Bos taurus Laminin subunit alpha 3 (LAMA3) [F1MDD5]

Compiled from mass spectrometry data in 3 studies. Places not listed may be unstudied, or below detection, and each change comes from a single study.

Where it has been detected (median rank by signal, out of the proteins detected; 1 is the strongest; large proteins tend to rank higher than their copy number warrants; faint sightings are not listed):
- rumen epithelium | no. 650 of 3000 (1 study)

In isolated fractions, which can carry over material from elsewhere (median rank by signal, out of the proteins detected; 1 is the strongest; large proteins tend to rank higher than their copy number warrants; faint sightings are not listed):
- oviduct, decellularized extracellular matrix | no. 500 of 2500 (1 study)

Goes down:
- primary bovine myoblast lines derived from skeletal muscle and expanded in culture; conventional differentiation medium vs undifferentiated myoblasts in myoblast medium: 2× (n=2)